## PDK3 Protein-serine/threonine kinase in Felis catus

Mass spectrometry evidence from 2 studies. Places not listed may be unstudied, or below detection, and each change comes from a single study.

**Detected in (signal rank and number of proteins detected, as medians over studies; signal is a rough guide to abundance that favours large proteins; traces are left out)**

• renal cortex | rank 410 of 2600 (1 study)
• renal medulla | rank 440 of 2400 (1 study)
• oocytes | rank 660 of 3200 (1 study)